## Oxysterol-binding protein-related protein 3A (ORP3A) in Arabidopsis thaliana

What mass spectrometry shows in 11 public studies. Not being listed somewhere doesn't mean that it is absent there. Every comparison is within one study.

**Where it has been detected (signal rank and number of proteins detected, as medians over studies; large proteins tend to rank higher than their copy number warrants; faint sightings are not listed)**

• root; #2100 of 7600 (3 studies, 1000 to 3300)
• seedling; #1800 of 5300 (4 studies, 1300 to 3000)
• mature pollen; #1800 of 3700 (1 study)
• cell suspension culture; #3200 of 4800 (1 study)

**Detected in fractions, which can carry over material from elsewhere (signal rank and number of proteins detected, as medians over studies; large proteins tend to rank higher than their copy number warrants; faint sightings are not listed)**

• cell suspension culture, soluble fraction; #1400 of 6000 (1 study)

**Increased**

• nitrogen starvation vs control with nitrogen, in atg7 knockout, in Arabidopsis thaliana plants: 1.6-fold (n=4)